# Tm6sf2, Transmembrane 6 superfamily member 2 in Mus musculus

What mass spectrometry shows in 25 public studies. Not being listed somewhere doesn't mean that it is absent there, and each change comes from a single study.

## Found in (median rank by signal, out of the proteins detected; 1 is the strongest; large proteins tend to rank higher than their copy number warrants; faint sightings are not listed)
  small intestine: no. 1800 of 6000 (2 studies, 1000 to 2600)
  small intestine epithelium: no. 1900 of 4900 (1 study)
  hepatocytes: no. 2600 of 7700 (2 studies, 2000 to 3200)
  ileum: no. 2400 of 6100 (1 study)
  intestine: no. 2900 of 8000 (1 study)
  jejunum: no. 4100 of 7600 (2 studies, 1400 to 6900)
  liver: no. 4000 of 7000 (13 studies, middle half 3100 to 4500)

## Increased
  C. rodentium-attached vs non-attached cells, wild-type infection at 6 dpi — EpCAM+ colonic epithelial cells sorted from distal colon of C57BL/6 mice — 1.6-fold (n=3)
  C. rodentium-attached vs non-attached cells, CRM12 infection at 6 dpi — EpCAM+ colonic epithelial cells sorted from distal colon of C57BL/6 mice — 1.3-fold (n=3)
  hymeglusin vs untreated control — mouse small intestinal organoids grown in culture — 1.9-fold (n=3)
  differentiated enterocyte-like state (Wnt inhibition with IWP-2) vs crypt-like state (Wnt stimulation with CHIR99021) — mini-gut organoids grown from mouse Lgr5+ intestinal stem cells in Matrigel — 32-fold (n=3)
  differentiated (Wnt inhibition, IWP-2) vs crypt-like (Wnt stimulation, CHIR99021) — mini-gut organoids grown in Matrigel from mouse Lgr5+ intestinal stem cells — 31-fold (n=3)
  Coasy ASO vs control ASO, both on CDAHFD — liver of mice — 1.9-fold (n=6)
  CCl4 vs olive oil control — liver of male C57BL/6 mice — 1.3-fold (n=3)

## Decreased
  Lrrc58 siRNA B vs scramble siRNA — primary hepatocytes isolated from mouse liver, cultured — 1.7-fold (n=5)
  hepatocyte Tsc1 knockout with RagA GTP vs wild type — livers of adult female mice after 24 h fasting — 1.7-fold (n=4)